## Putative troponin t skeletal muscle (V5HJY1) in Ixodes ricinus

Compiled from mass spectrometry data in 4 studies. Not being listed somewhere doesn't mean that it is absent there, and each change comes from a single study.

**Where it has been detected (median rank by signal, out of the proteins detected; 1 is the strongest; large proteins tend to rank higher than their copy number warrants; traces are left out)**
midgut; no. 64 of 310 (2 studies, 51 to 76)
eggs; no. 86 of 210 (1 study)

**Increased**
midgut of adult female Ixodes ricinus ticks; 6 days after detachment vs unfed: quantified only in 6 days after detach (n=3)
midgut of adult female Ixodes ricinus ticks; 11 days after detachment vs unfed: quantified only in 11 days after detach (n=3)